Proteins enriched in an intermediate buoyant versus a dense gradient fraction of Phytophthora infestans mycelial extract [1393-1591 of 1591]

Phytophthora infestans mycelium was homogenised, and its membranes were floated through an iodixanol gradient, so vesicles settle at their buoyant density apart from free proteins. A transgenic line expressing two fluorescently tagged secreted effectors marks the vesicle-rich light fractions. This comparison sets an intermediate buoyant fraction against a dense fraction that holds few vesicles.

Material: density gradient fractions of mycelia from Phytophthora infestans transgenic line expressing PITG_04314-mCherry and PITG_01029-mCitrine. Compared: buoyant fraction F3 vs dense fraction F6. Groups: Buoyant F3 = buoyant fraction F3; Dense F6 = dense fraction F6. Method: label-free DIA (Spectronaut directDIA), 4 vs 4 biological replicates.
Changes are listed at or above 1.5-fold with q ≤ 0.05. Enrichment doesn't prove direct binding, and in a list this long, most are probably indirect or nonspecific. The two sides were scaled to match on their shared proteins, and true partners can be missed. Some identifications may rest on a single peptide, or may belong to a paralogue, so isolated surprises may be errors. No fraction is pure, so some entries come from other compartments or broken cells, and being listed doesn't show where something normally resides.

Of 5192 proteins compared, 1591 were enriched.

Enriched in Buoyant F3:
PITG_08022 – threonine dehydratase, putative	3.7×, 4/4 agree
PITG_22989 – mitogen-activated protein kinase kinase, putative	3.7×, 4/4 agree
PITG_00556 – conserved hypothetical protein	3.7×, 3/3 agree
PITG_07955 – xaa-Pro dipeptidase, metalloprotease family M24B, putative	3.7×, 4/4 agree
PITG_18044 – conserved hypothetical protein	3.6×, 3/3 agree
PITG_16066 – conserved hypothetical protein	3.6×, 3/3 agree
PITG_13551 – creatine kinase, mitochondrial precursor	3.6×, 4/4 agree
PITG_03632 – H - or Na -translocating F-type, V-type and A-type ATPase (F-ATPase) Superfamily	3.6×, 4/4 agree
PITG_09507 – ADP-ribosylation factor-related protein, putative	3.6×, 4/4 agree
PITG_01985 – iron/zinc purple acid phosphatase-like protein	3.6×, 4/4 agree
PITG_10899 – protein kinase, putative	3.6×, 4/4 agree
PITG_17245 – conserved hypothetical protein	3.6×, 4/4 agree
PITG_04822 – inositol polyphosphate multikinase, putative	3.6×, 4/4 agree
PITG_09727 – conserved hypothetical protein	3.6×, 4/4 agree
PITG_01438 – conserved hypothetical protein	3.6×, 4/4 agree
PITG_11750 – serine/threonine protein phosphatase 2A 59 kDa regulatory subunit B' gamma, putative	3.6×, 4/4 agree
PITG_19128 – conserved hypothetical protein	3.5×, 4/4 agree
PITG_16687 – conserved hypothetical protein	3.5×, 4/4 agree
PITG_08817 – conserved hypothetical protein	3.5×, 3/3 agree
PITG_03716 – conserved hypothetical protein	3.5×, 4/4 agree
PITG_19676 – conserved hypothetical protein	3.5×, 4/4 agree
PITG_00155 – conserved hypothetical protein	3.5×, 4/4 agree
PITG_03409 – serine protease family S10, putative	3.5×, 4/4 agree
PITG_15466 – serine protease family S33, putative	3.5×, 4/4 agree
PITG_13319 – myosin-like protein	3.5×, 4/4 agree
PITG_04062 – alkyldihydroxyacetonephosphate synthase, peroxisomal, putative	3.5×, 4/4 agree
PITG_16312 – vacuolar protein sorting-associated protein 53	3.5×, 4/4 agree
PITG_12298 – conserved hypothetical protein	3.5×, 4/4 agree
PITG_19886 – sphingosine kinase, putative	3.4×, 4/4 agree
PITG_17987 – conserved hypothetical protein	3.4×, 4/4 agree
PITG_10979 – elongation factor 1-gamma, putative	3.4×, 4/4 agree
PITG_18641 – conserved hypothetical protein	3.4×, 4/4 agree
PITG_10974 – elongation factor 1-gamma, putative	3.3×, 4/4 agree
PITG_07686 – conserved hypothetical protein	3.3×, 3/3 agree
PITG_06016 – glucokinase, putative	3.3×, 4/4 agree
PITG_02948 – conserved hypothetical protein	3.3×, 4/4 agree
PITG_03065 – conserved hypothetical protein	3.3×, 4/4 agree
PITG_19213 – mitogen-activated protein kinase, putative	3.3×, 4/4 agree
PITG_13301 – H - or Na -translocating F-type, V-type and A-type ATPase (F-ATPase) Superfamily	3.3×, 4/4 agree
PITG_12541 – conserved hypothetical protein	3.3×, 4/4 agree
PITG_17068 – conserved hypothetical protein	3.2×, 4/4 agree
PITG_06906 – conserved hypothetical protein	3.2×, 4/4 agree
PITG_15621 – conserved hypothetical protein	3.2×, 4/4 agree
PITG_00457 – conserved hypothetical protein	3.2×, 4/4 agree
PITG_12157 – conserved hypothetical protein	3.2×, 4/4 agree
PITG_03850 – conserved hypothetical protein	3.2×, 4/4 agree
PITG_07506 – Crinkler (CRN) family protein	3.2×, 4/4 agree
PITG_22057 – conserved hypothetical protein	3.2×, 4/4 agree
PITG_11524 – serine protease family S10, putative	3.2×, 4/4 agree
PITG_09770 – conserved hypothetical protein	3.2×, 4/4 agree
PITG_15142 – secreted RxLR effector peptide protein, putative	3.2×, 4/4 agree
PITG_09817 – ribose-phosphate pyrophosphokinase	3.2×, 4/4 agree
PITG_11013 – guanylate kinase	3.2×, 4/4 agree
PITG_11263 – conserved hypothetical protein	3.2×, 4/4 agree
PITG_01349 – Type II (General) Secretory Pathway (IISP) Family	3.1×, 4/4 agree
PITG_04248 – NPP1-like protein	3.1×, 4/4 agree
PITG_07275 – conserved hypothetical protein	3.1×, 4/4 agree
PITG_02707 – serine protease family S01A, putative	3.1×, 4/4 agree
PITG_09482 – conserved hypothetical protein	3.1×, 4/4 agree
PITG_14743 – conserved hypothetical protein	3.1×, 4/4 agree
PITG_10726 – conserved hypothetical protein	3.1×, 3/3 agree
PITG_16917 – conserved hypothetical protein	3.1×, 3/3 agree
PITG_05846 – secreted RxLR effector peptide protein, putative	3.1×, 3/3 agree
PITG_00566 – uroporphyrinogen decarboxylase, putative	3.1×, 4/4 agree
PITG_03252 – alpha-soluble NSF attachment protein, putative	3.1×, 4/4 agree
PITG_00160 – conserved hypothetical protein	3.1×, 4/4 agree
PITG_13960 – endoribonuclease L-PSP, putative	3.1×, 4/4 agree
PITG_01867 – splicing factor U2af large subunit, putative	3.1×, 4/4 agree
PITG_16021 – conserved hypothetical protein	3×, 4/4 agree
PITG_01043 – 3-phosphoinositide-dependent protein kinase, putative	3×, 4/4 agree
PITG_06383 – conserved hypothetical protein	3×, 4/4 agree
PITG_01761 – proline oxidase, putative	3×, 4/4 agree
PITG_12819 – carbohydrate esterase, putative	3×, 4/4 agree
PITG_15652 – H/ACA ribonucleoprotein complex subunit, putative	3×, 4/4 agree
PITG_07904 – pyrimidine 5'-nucleotidase (UMPH-1)-like protein	2.9×, 3/3 agree
PITG_12810 – conserved hypothetical protein	2.9×, 4/4 agree
PITG_17333 – serine/threonine protein kinase	2.9×, 4/4 agree
PITG_08876 – conserved hypothetical protein	2.9×, 3/3 agree
PITG_02458 – conserved hypothetical protein	2.9×, 4/4 agree
PITG_17725 – conserved hypothetical protein	2.9×, 4/4 agree
PITG_11466 – tubby-like protein	2.9×, 4/4 agree
PITG_06114 – conserved hypothetical protein	2.9×, 4/4 agree
PITG_20043 – conserved hypothetical protein	2.9×, 4/4 agree
PITG_00978 – conserved hypothetical protein	2.9×, 4/4 agree
PITG_10921 – conserved hypothetical protein	2.9×, 4/4 agree
PITG_06075 – conserved hypothetical protein	2.9×, 4/4 agree
PITG_12682 – cytochrome c	2.9×, 4/4 agree
PITG_07700 – conserved hypothetical protein	2.8×, 4/4 agree
PITG_15079 – conserved hypothetical protein	2.8×, 3/3 agree
PITG_05185 – conserved hypothetical protein	2.8×, 4/4 agree
PITG_03639 – cellulose binding elicitor lectin (CBEL), putative	2.8×, 4/4 agree
PITG_02858 – L-allo-threonine aldolase	2.8×, 4/4 agree
PITG_14874 – 6 snRNA-associated Sm-like protein, putative	2.8×, 4/4 agree
PITG_18316 – phospholipid hydroperoxide glutathione peroxidase, putative	2.8×, 4/4 agree
PITG_21504 – cyclin-dependent kinase, putative	2.8×, 4/4 agree
PITG_10942 – conserved hypothetical protein	2.8×, 4/4 agree
PITG_20350 – D-amino acid dehydrogenase small subunit, putative	2.8×, 4/4 agree
PITG_06920 – SEC1 family transporter SLY1	2.8×, 4/4 agree
PITG_00910 – EF-1 guanine nucleotide exchange domain-containing protein, putative	2.8×, 4/4 agree
PITG_04934 – enoyl-CoA hydratase/isomerase family, putative	2.8×, 4/4 agree
PITG_12348 – conserved hypothetical protein	2.8×, 4/4 agree
PITG_12915 – sorting nexin, putative	2.8×, 4/4 agree
PITG_02629 – nucleolin, putative	2.8×, 4/4 agree
PITG_07792 – ATP synthase subunit delta', putative	2.8×, 4/4 agree
PITG_12327 – conserved hypothetical protein	2.8×, 4/4 agree
PITG_09483 – conserved hypothetical protein	2.7×, 3/3 agree
PITG_08548 – conserved hypothetical protein	2.7×, 4/4 agree
PITG_11226 – conserved hypothetical protein	2.7×, 4/4 agree
PITG_04668 – polysaccharide lyase, putative	2.7×, 4/4 agree
PITG_06693 – trifunctional enzyme subunit alpha, putative	2.7×, 4/4 agree
PITG_06566 – long-chain-fatty-acid-CoA ligase, putative	2.7×, 4/4 agree
PITG_10414 – conserved hypothetical protein	2.7×, 4/4 agree
PITG_06570 – long-chain-fatty-acid-CoA ligase, putative	2.7×, 4/4 agree
PITG_17359 – calcium/calmodulin-dependent protein kinase kinase, putative	2.7×, 4/4 agree
PITG_13758 – conserved hypothetical protein	2.7×, 4/4 agree
PITG_07843 – protein disulfide-isomerase, putative	2.7×, 4/4 agree
PITG_00020 – conserved hypothetical protein	2.7×, 4/4 agree
PITG_10016 – conserved hypothetical protein	2.7×, 4/4 agree
PITG_01477 – myosin-like protein	2.6×, 4/4 agree
PITG_14170 – galactokinase, putative	2.6×, 4/4 agree
PITG_14757 – conserved hypothetical protein	2.6×, 4/4 agree
PITG_08094 – inorganic pyrophosphatase	2.6×, 4/4 agree
PITG_01208 – trifunctional enzyme subunit beta, mitochondrial precursor	2.6×, 4/4 agree
PITG_10315 – UDP-sugar pyrophospharylase, putative	2.6×, 4/4 agree
PITG_12948 – conserved hypothetical protein	2.6×, 4/4 agree
PITG_03873 – rab GDP dissociation inhibitor alpha	2.6×, 4/4 agree
PITG_16360 – lysosomal Pro-X carboxypeptidase, putative	2.6×, 4/4 agree
PITG_06376 – guanine nucleotide-binding protein G(I)/G(S)/G(T) subunit beta, putative	2.6×, 4/4 agree
PITG_20281 – GTP-dependent nucleic acid-binding protein engD	2.6×, 4/4 agree
PITG_02762 – protein kinase, putative	2.6×, 4/4 agree
PITG_06324 – hypothetical protein	2.6×, 4/4 agree
PITG_08552 – conserved hypothetical protein	2.6×, 4/4 agree
PITG_11012 – conserved hypothetical protein	2.6×, 4/4 agree
PITG_08795 – conserved hypothetical protein	2.5×, 4/4 agree
PITG_03032 – conserved hypothetical protein	2.5×, 4/4 agree
PITG_08188 – conserved hypothetical protein	2.5×, 4/4 agree
PITG_15553 – inorganic pyrophosphatase, putative	2.5×, 4/4 agree
PITG_00212 – conserved hypothetical protein	2.5×, 4/4 agree
PITG_00045 – myosin-like protein	2.5×, 4/4 agree
PITG_07380 – glutamate synthase, putative	2.5×, 4/4 agree
PITG_09793 – small cysteine rich protein SCR108	2.5×, 4/4 agree
PITG_00482 – conserved hypothetical protein	2.5×, 4/4 agree
PITG_04640 – translation elongation factor 1-alpha, putative	2.4×, 4/4 agree
PITG_03836 – conserved hypothetical protein	2.4×, 4/4 agree
PITG_15394 – serine protease family S33, putative	2.4×, 4/4 agree
PITG_06619 – ADP-ribosylation factor family	2.4×, 4/4 agree
PITG_08749 – conserved hypothetical protein	2.4×, 4/4 agree
PITG_00262 – nuclear pore complex protein Nup93-like protein	2.4×, 4/4 agree
PITG_01514 – protoporphyrinogen oxidase, putative	2.4×, 4/4 agree
PITG_10821 – ubiquitin-specific protease, putative	2.3×, 4/4 agree
PITG_14587 – conserved hypothetical protein	2.3×, 4/4 agree
PITG_05476 – flavin-binding monooxygenase-like protein	2.3×, 4/4 agree
PITG_06783 – quinolinate synthetase A protein, putative	2.3×, 4/4 agree
PITG_14637 – conserved hypothetical protein	2.3×, 4/4 agree
PITG_19122 – conserved hypothetical protein	2.2×, 4/4 agree
PITG_11138 – fumarate reductase flavoprotein subunit, putative	2.2×, 4/4 agree
PITG_08919 – conserved hypothetical protein	2.2×, 4/4 agree
PITG_02827 – ras-like GTP-binding protein	2.2×, 4/4 agree
PITG_07027 – isocitrate lyase	2.2×, 4/4 agree
PITG_02586 – conserved hypothetical protein	2.2×, 4/4 agree
PITG_12259 – lysosomal Pro-X carboxypeptidase, putative	2.2×, 4/4 agree
PITG_03815 – FAD-dependent oxidoreductase domain-containing protein, putative	2.2×, 4/4 agree
PITG_18420 – protein kinase, putative	2.1×, 4/4 agree
PITG_06118 – V-type proton ATPase subunit B, putative	2.1×, 4/4 agree
PITG_00183 – dynamin-2	2.1×, 4/4 agree
PITG_01417 – serine/threonine-protein phosphatase PP2A	2.1×, 4/4 agree
PITG_02137 – serine/threonine-protein phosphatase 2A 65 kDa regulatory subunit A, putative	2.1×, 4/4 agree
PITG_14589 – choline-phosphate cytidylyltransferase B	2.1×, 4/4 agree
PITG_03738 – 2-isopropylmalate synthase	2.1×, 4/4 agree
PITG_17135 – arginine n-methyltransferase, putative	2.1×, 4/4 agree
PITG_10343 – conserved hypothetical protein	2.1×, 4/4 agree
PITG_05553 – D-lactate dehydrogenase, putative	2.1×, 4/4 agree
PITG_08681 – elongation factor G, mitochondrial precursor	2×, 4/4 agree
PITG_10292 – alcohol dehydrogenase, putative	2×, 4/4 agree
PITG_13165 – D-3-phosphoglycerate dehydrogenase, putative	2×, 4/4 agree
PITG_09404 – myosin-like protein	2×, 4/4 agree
PITG_10087 – conserved hypothetical protein	2×, 4/4 agree
PITG_18067 – RAC family serine/threonine-protein kinase	2×, 4/4 agree
PITG_05552 – heat shock protein 75 kDa, mitochondrial precursor	2×, 4/4 agree
PITG_03393 – autophagy-related protein, putative	2×, 4/4 agree
PITG_14231 – importin subunit alpha, putative	2×, 4/4 agree
PITG_13399 – asparagine synthetase	1.9×, 4/4 agree
PITG_03804 – myosin-like protein	1.9×, 4/4 agree
PITG_09955 – acyl-CoA dehydrogenase family member 9, mitochondrial precursor	1.9×, 4/4 agree
PITG_08600 – vesicle-fusing ATPase, putative	1.9×, 4/4 agree
PITG_18311 – glutathione peroxidase 1	1.9×, 4/4 agree
PITG_11767 – phosphoacetylglucosamine mutase, putative	1.9×, 4/4 agree
PITG_00764 – V-type proton ATPase subunit H, putative	1.8×, 4/4 agree
PITG_01535 – myosin-like protein	1.8×, 4/4 agree
PITG_07308 – rRNA 2'-O-methyltransferase fibrillarin, putative	1.8×, 4/4 agree
PITG_03724 – pyruvate, phosphate dikinase, putative	1.8×, 4/4 agree
PITG_20994 – conserved hypothetical protein	1.8×, 4/4 agree
PITG_06595 – ATP synthase subunit beta, putative	1.7×, 4/4 agree
PITG_10858 – glycine cleavage system H protein, mitochondrial precursor	1.7×, 4/4 agree
PITG_18048 – aconitate hydratase, mitochondrial precursor	1.7×, 4/4 agree
PITG_07286 – phosphatidylinositol kinase	1.7×, 4/4 agree
PITG_21395 – CBL-interacting serine/threonine-protein kinase, putative	1.7×, 4/4 agree
PITG_01694 – peptidyl-prolyl cis-trans isomerase 1	1.7×, 4/4 agree
PITG_03101 – conserved hypothetical protein	1.6×, 4/4 agree